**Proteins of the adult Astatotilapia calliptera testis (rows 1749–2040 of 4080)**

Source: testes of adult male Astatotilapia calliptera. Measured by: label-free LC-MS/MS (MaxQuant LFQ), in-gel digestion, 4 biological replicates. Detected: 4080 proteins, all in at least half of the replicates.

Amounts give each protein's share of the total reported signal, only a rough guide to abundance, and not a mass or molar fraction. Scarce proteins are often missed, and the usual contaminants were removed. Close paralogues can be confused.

| gene or accession | protein name | share (ppm) |
| --- | --- | --- |
| ENSACLP00000013585.1 | CDGSH iron-sulfur domain-containing protein 3, mito | 68 |
| npm1b | nucleophosmin 1b | 68 |
| ENSACLP00000039897.1 | cystatin-B-like | 68 |
| cdk5 | cyclin dependent kinase 5 | 68 |
| asz1 | ankyrin repeat, SAM and basic l | 68 |
| lrpprc | leucine-rich pentatricopepti | 68 |
| stx3a | syntaxin-3-like | 68 |
| ECHDC1 | ethylmalonyl-CoA decarboxylas | 68 |
| ENSACLP00000020165.1 |  | 68 |
| pdxp | pyridoxal phosphatase | 68 |
| elac2 | elaC ribonuclease Z 2 | 68 |
| ndufa6 | NADH:ubiquinone oxidoreductase | 68 |
| aarsd1 | alanyl-tRNA synthetase domain | 68 |
| ENSACLP00000003307.1 | chromosome 20 C1orf194 homolog | 68 |
| eml1 | echinoderm microtubule-associat | 68 |
| tomm40 | translocase of outer mitochon | 68 |
| ENSACLP00000021004.1 |  | 68 |
| ENSACLP00000022678.1 | heterogeneous nuclear ribonucleoprotein L | 67 |
| ACYP1 | acylphosphatase 1 | 67 |
| ndufs6 | NADH:ubiquinone oxidoreductas | 67 |
| acp2 | acid phosphatase 2, lysosomal | 67 |
| cfap45 | cilia- and flagella-associated | 67 |
| stmn1a | stathmin-like | 67 |
| apoeb | apolipoprotein Eb | 67 |
| dctpp1 | dCTP pyrophosphatase 1 | 67 |
| OSBPL8 | oxysterol binding protein like | 67 |
| ENSACLP00000012337.1 | cytochrome b-c1 complex subunit 6, mitochondria | 66 |
| herc4 | HECT and RLD domain containing | 66 |
| cops8 | COP9 signalosome subunit 8 | 66 |
| ENSACLP00000041063.1 | apolipoprotein A-I-like | 66 |
| padi2 | protein-arginine deiminase type- | 66 |
| wdr37 | WD repeat domain 37 | 66 |
| macrod2 | mono-ADP ribosylhydrolase 2 | 66 |
| hpf1 | histone PARylation factor 1 | 66 |
| l1cama | L1 cell adhesion molecule, pa | 66 |
| cdk2 | cyclin dependent kinase 2 | 66 |
| rab11ba | ras-related protein Rab-11B-li | 66 |
| ENSACLP00000022073.1 |  | 66 |
| tcp11l1 | t-complex 11 like 1 | 65 |
| ipo9 | importin 9 | 65 |
| rae1 | ribonucleic acid export 1 | 65 |
| myef2 | myelin expression factor 2 | 65 |
| ENSACLP00000022787.1 | nucleoside diphosphate kinase B-like | 65 |
| ovca2 | OVCA2 serine hydrolase domain | 65 |
| mecr | mitochondrial trans-2-enoyl-Co | 65 |
| XPO5 | exportin 5 | 65 |
| sub1b | SUB1 regulator of transcription b | 65 |
| dnah2 | dynein, axonemal, heavy chain 2 | 65 |
| oxct1a | 3-oxoacid CoA-transferase 1 | 64 |
| tsg101a | tumor susceptibility 101 | 64 |
| coro1b | coronin-1B-like | 64 |
| ENSACLP00000032373.1 |  | 64 |
| plbd1 | phospholipase B-like 1 | 64 |
| wdr61 | WD repeat domain 61 | 64 |
| zgc:110319 | NFU1 iron-sulfur cluster | 64 |
| palld | palladin, cytoskeletal associate | 64 |
| lig1 | DNA ligase 1 | 64 |
| DNAAF5 | dynein axonemal assembly fact | 64 |
| ubap2l | ubiquitin associated protein | 64 |
| aldh3b1 | aldehyde dehydrogenase family | 64 |
| lmcd1 | LIM and cysteine rich domains | 64 |
| mlec | malectin | 63 |
| LRRC56 | leucine rich repeat containin | 63 |
| COX7A2 | cytochrome c oxidase subunit | 63 |
| eif3g | eukaryotic translation initiat | 63 |
| wdr44 | WD repeat domain 44 | 63 |
| ZADH2 | zinc binding alcohol dehydrog | 63 |
| reps1 | RALBP1 associated Eps domain | 63 |
| gclm | glutamate-cysteine ligase modifie | 63 |
| gpd2 | glycerol-3-phosphate dehydroge | 63 |
| si:ch211-153b23.5 | glutamine amidotra | 63 |
| EML4 | EMAP like 4 | 63 |
| rtn4ip1 | reticulon 4 interacting prote | 63 |
| gpr108 | G protein-coupled receptor 108 | 63 |
| ECHDC3 | enoyl-CoA hydratase domain co | 63 |
| serpinh1b | serpin H1-like | 63 |
| gbf1 | golgi brefeldin A resistant gua | 62 |
| ube2g2 | ubiquitin conjugating enzyme | 62 |
| mrc2 | mannose receptor C type 2 | 62 |
| ENSACLP00000037414.1 | complement factor H-like | 62 |
| alg5 | ALG5 dolichyl-phosphate beta-gl | 62 |
| desmb | desmin | 62 |
| trappc3 | trafficking protein particle | 62 |
| snx4 | sorting nexin-4-like | 62 |
| PLPP2 | phospholipid phosphatase 2 | 62 |
| nup43 | nucleoporin 43 | 62 |
| ENSACLP00000010476.1 |  | 62 |
| trip12 | thyroid hormone receptor int | 62 |
| oplah | 5-oxoprolinase, ATP-hydrolysin | 62 |
| galk1 | galactokinase 1 | 61 |
| ada2a | adenosine deaminase 2a | 61 |
| fam49bb | protein FAM49B | 61 |
| ranbp3b | RAN binding protein 3 | 61 |
| CHORDC1 | cysteine and histidine-rich | 61 |
| zgc:154075 | uncharacterized LOC11301 | 61 |
| add3a | gamma-adducin-like | 61 |
| ENSACLP00000030327.1 | cathepsin H | 61 |
| pmpca | peptidase, mitochondrial proce | 61 |
| rbks | ribokinase | 61 |
| lrrc47 | leucine rich repeat containin | 61 |
| si:ch211-129c21.1 | semaphorin-4E-like | 60 |
| pgp | phosphoglycolate phosphatase | 60 |
| htra1b | HtrA serine peptidase 1 | 60 |
| abhd16a | abhydrolase domain containi | 60 |
| plgrkt | plasminogen receptor with a C- | 60 |
| ncln | nicalin | 60 |
| ube3a | ubiquitin-protein ligase E3A | 60 |
| renbp | renin binding protein | 60 |
| atp5l | ATP synthase, H+ transporting, | 60 |
| wdfy1 | WD repeat and FYVE domain con | 60 |
| psmd10 | proteasome 26S subunit, non-A | 60 |
| kcnj11l | CD59 glycoprotein-like | 60 |
| wbp2nl | WBP2 N-terminal like | 60 |
| gng12a | guanine nucleotide-binding p | 60 |
| nit1 | nitrilase 1 | 60 |
| TGFB1I1 | transforming growth factor b | 60 |
| eif3k | eukaryotic translation initiatio | 60 |
| ENSACLP00000012385.1 | cytosolic sulfotransferase 3-like | 60 |
| parp4 | poly(ADP-ribose) polymerase fami | 60 |
| ppm1f | protein phosphatase, Mg2+/Mn2+ d | 60 |
| rpa2 | replication protein A2 | 60 |
| them4 | acyl-coenzyme A thioesterase T | 60 |
| gtf2f2a | general transcription factor | 59 |
| sart3 | spliceosome associated factor | 59 |
| ENSACLP00000033222.1 |  | 59 |
| PDPR | pyruvate dehydrogenase phosphat | 59 |
| KLHL10 | kelch like family member 10 | 59 |
| pcyt2 | ethanolamine-phosphate cytidylylt | 59 |
| dmc1 | DNA meiotic recombinase 1 | 59 |
| ak9 | adenylate kinase 9 | 59 |
| rpl36 | ribosomal protein L36 | 59 |
| wbp2 | WW domain binding protein 2 | 59 |
| gm2a | GM2 ganglioside activator | 59 |
| pbk | PDZ binding kinase | 59 |
| nrd1a | nardilysin-like | 58 |
| dis3l2 | DIS3 like 3-5 exoribonuclea | 58 |
| exoc8 | exocyst complex component 8 | 58 |
| UFC1 | ubiquitin-fold modifier conjugat | 58 |
| ponzr1 | placenta-specific gene 8 prot | 58 |
| sf3b3 | splicing factor 3b, subunit 3 | 58 |
| GHITM | growth hormone inducible trans | 58 |
| arfgef2 | ADP ribosylation factor gua | 58 |
| ENSACLP00000022558.1 | synaptonemal complex central element protein 2 | 58 |
| hint2 | histidine triad nucleotide bin | 58 |
| poldip3 | polymerase (DNA-directed), de | 58 |
| gsnb | gelsolin-like | 58 |
| cab39l | calcium-binding protein 39-li | 58 |
| vat1l | vesicle amine transport 1 like | 58 |
| pdlim4 | PDZ and LIM domain 4 | 58 |
| ENSACLP00000017262.1 |  | 58 |
| caprin1a | caprin-1-like | 58 |
| eif3c | eukaryotic translation initiati | 58 |
| hebp2 | heme-binding protein 2-like | 57 |
| tm9sf5 | transmembrane 9 superfamily m | 57 |
| polr2h | RNA polymerase II subunit H | 57 |
| gpx4b | glutathione peroxidase 4b | 57 |
| gstz1 | glutathione S-transferase zeta | 57 |
| cd2ap | CD2 associated protein | 57 |
| hspbp1 | HSPA (Hsp70) binding protein | 57 |
| rsph3 | radial spoke head 3 | 57 |
| cbx3a | chromobox protein homolog 3-li | 57 |
| ENSACLP00000007807.1 | dynein axonemal assembly factor 1 | 57 |
| dsc2l | desmocollin 1 | 57 |
| ecpas | Ecm29 proteasome adaptor and s | 57 |
| arpc5b | actin related protein 2/3 co | 57 |
| ENSACLP00000013463.1 | pancreatic alpha-amylase-like | 57 |
| adkb | adenosine kinase | 57 |
| dlst | dihydrolipoyllysine-residue suc | 57 |
| rbbp4 | histone-binding protein RBBP4 | 57 |
| nup88 | nucleoporin 88 | 57 |
| zgc:77938 | alcohol dehydrogenase class-3 | 57 |
| atp5mea | ATP synthase membrane subunit | 57 |
| khdrbs1b | KH domain-containing, RNA-b | 57 |
| hesx1 | HESX homeobox 1 | 56 |
| zgc:194209 | adipocyte plasma membra | 56 |
| UPF1 | regulator of nonsense transcri | 56 |
| cdv3 | carnitine deficiency-associated | 56 |
| oga | O-GlcNAcase | 56 |
| ifi30 | gamma-interferon-inducible ly | 56 |
| rabep1 | rabaptin, RAB GTPase binding | 56 |
| cyldl | cylindromatosis (turban tumor s | 56 |
| ARSB | arylsulfatase B | 56 |
| tm9sf3 | transmembrane 9 superfamily mem | 56 |
| stx4 | syntaxin-4-like | 56 |
| ldhd | lactate dehydrogenase D | 56 |
| ppp2r2ab | serine/threonine-protein ph | 56 |
| grk3 | beta-adrenergic receptor kinase 2 | 56 |
| spcs1 | signal peptidase complex subun | 56 |
| tbcd | tubulin folding cofactor D | 56 |
| ENSACLP00000006049.1 |  | 56 |
| pigs | phosphatidylinositol glycan an | 56 |
| ndufb4 | NADH:ubiquinone oxidoreductase | 55 |
| slc25a12 | calcium-binding mitochondri | 55 |
| ric8b | RIC8 guanine nucleotide exchan | 55 |
| anxa13l | annexin A13-like | 55 |
| mob4 | MOB-like protein phocein | 55 |
| u2af2a | U2 small nuclear RNA auxilia | 55 |
| ENSACLP00000014395.1 | OCIA domain containing 1 | 55 |
| chl1b | cell adhesion molecule L1 like | 55 |
| ENSACLP00000009141.1 |  | 55 |
| nasp | nuclear autoantigenic sperm pr | 55 |
| AHCYL1 | S-adenosylhomocysteine hydrola | 55 |
| serpinf2b | serpin family F member 2 | 55 |
| mgst3a | microsomal glutathione S-tra | 55 |
| atp6v0a1a | V-type proton ATPase 116 kDa | 55 |
| serhl | serine hydrolase like | 55 |
| ENSACLP00000031448.1 |  | 54 |
| si:dkey-172j4.3 | diacylglycerol kinase | 54 |
| jagn1b | protein jagunal homolog 1-B | 54 |
| wdr12 | WD repeat domain 12 | 54 |
| DCAF7 | DDB1 and CUL4 associated factor 7 | 54 |
| snx7 | sorting nexin 7 | 54 |
| crkl | CRK like proto-oncogene, adapto | 54 |
| ppp4cb | protein phosphatase 4 catalyti | 54 |
| ENSACLP00000030645.1 | catenin beta-1-like | 54 |
| necap2 | NECAP endocytosis associated 2 | 54 |
| prkacaa | cAMP-dependent protein kinas | 54 |
| ENSACLP00000010684.1 | ras-related protein ralB-A-like | 54 |
| eif3ea | eukaryotic translation initi | 54 |
| arl1 | ADP ribosylation factor like G | 54 |
| atp6ap1b | V-type proton ATPase subunit | 53 |
| alcamb | CD166 antigen homolog | 53 |
| rmdn2 | regulator of microtubule dynamic | 53 |
| dera | deoxyribose-phosphate aldolase | 53 |
| smpd2b | sphingomyelin phosphodiesterase | 53 |
| mns1 | meiosis specific nuclear structu | 53 |
| ak8 | adenylate kinase 8 | 53 |
| ENSACLP00000003701.1 | protein boule-like | 53 |
| rpl35 | 60S ribosomal protein L35 | 53 |
| uap1l1 | UDP-N-acetylhexosamine pyrophosp | 53 |
| gnai2a | guanine nucleotide binding pro | 53 |
| DIAPH1 | diaphanous related formin 1 | 53 |
| rbm4.3 | RNA-binding protein 4B-like | 53 |
| CASP6 | caspase-6-like | 53 |
| eps15l1a | epidermal growth factor recep | 53 |
| os9 | OS9 endoplasmic reticulum lectin | 53 |
| rbp2a | retinol binding protein 2 | 53 |
| adgb | androglobin | 53 |
| cox5b2 | cytochrome c oxidase subunit 5B | 53 |
| gpx1a | glutathione peroxidase 1a | 53 |
| csnk1a1 | casein kinase 1 alpha 1 | 53 |
| pdcd10b | programmed cell death protei | 53 |
| zc3h15 | zinc finger CCCH-type contai | 52 |
| wu:fj29h11 |  | 52 |
| cratb | carnitine O-acetyltransferase | 52 |
| akr7a3 | aflatoxin B1 aldehyde reductas | 52 |
| ENSACLP00000021353.1 | protein phosphatase 2 catalytic subunit alpha | 52 |
| rbmx | RNA binding motif protein X-link | 52 |
| toe1 | target of EGR1, exonuclease | 52 |
| stam | signal transducing adaptor mol | 52 |
| ENSACLP00000032673.1 | leucine-rich alpha-2-glycoprotein-like | 52 |
| TOM1L2 | target of myb1 like 2 membrane | 52 |
| golga2 | golgin A2 | 52 |
| dbi | acyl-CoA-binding protein-like | 52 |
| ENSACLP00000019500.1 | syndecan-2-like | 52 |
| dbn1 | drebrin 1 | 51 |
| pdlim1 | PDZ and LIM domain 1 | 51 |
| ENSACLP00000000993.1 | GTPase IMAP family member 4-like | 51 |
| ENSACLP00000006663.1 | lysozyme C-like | 51 |
| arhgap10 | Rho GTPase activating protei | 51 |
| hmgn6 | high mobility group nucleosome | 51 |
| optn | optineurin | 51 |
| ro60 | Ro60, Y RNA binding protein | 51 |
| si:ch211-117n7.7 | monoacylglycerol lipa | 51 |
| cstf2 | cleavage stimulation factor, 3 | 51 |
| fubp3 | far upstream element (FUSE) bin | 51 |
| uba3 | ubiquitin like modifier activat | 51 |
| ENSACLP00000001841.1 | serum paraoxonase/arylesterase 2-like | 51 |
| ndufa5 | NADH:ubiquinone oxidoreductas | 51 |
| ddx19 | ATP-dependent RNA helicase DDX1 | 51 |
| ift22 | intraflagellar transport 22 | 51 |
| siae | sialic acid acetylesterase | 51 |
| MYL12B | myosin regulatory light chain | 51 |
| pxnb | paxillin-like | 51 |
| ENSACLP00000029585.1 | cAMP-dependent protein kinase catalytic subunit | 51 |
| si:dkey-222f8.3 | poly(U)-specific endo | 51 |
| ctps1a | CTP synthase 1 | 50 |
| atox1 | antioxidant 1 copper chaperone | 50 |
| rab3ip | RAB3A interacting protein | 50 |
| dnah12 | dynein, axonemal, heavy chain | 50 |
| htt | huntingtin | 50 |
| apoob | MICOS complex subunit MIC26-lik | 50 |
| prmt3 | protein arginine methyltransfer | 50 |
| ddah2 | N(G),N(G)-dimethylarginine dim | 50 |
| glb1l | beta-galactosidase-like | 50 |
| lasp1 | LIM and SH3 protein 1 | 50 |
| atp6v1f | ATPase H+ transporting V1 s | 50 |
| dcaf8 | DDB1 and CUL4 associated facto | 50 |
| tgfbr3 | transforming growth factor b | 50 |
| kyat1 | kynurenine aminotransferase 1 | 50 |
| vwa11 | von Willebrand factor A domain co | 50 |
| dap | death associated protein | 50 |